# Thioredoxin (LOC123426156) in Hordeum vulgare [Q7XZK3]

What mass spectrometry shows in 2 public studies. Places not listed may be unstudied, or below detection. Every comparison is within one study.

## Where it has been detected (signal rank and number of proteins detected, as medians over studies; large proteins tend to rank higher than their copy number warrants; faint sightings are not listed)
* root  rank 700 of 1900 (1 study)
* shoot  rank 1100 of 1800 (1 study)
* root tip  rank 2200 of 3900 (1 study)

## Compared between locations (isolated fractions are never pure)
* Hordeum vulgare | shoot vs root, untreated | 1.6x lower (n=3)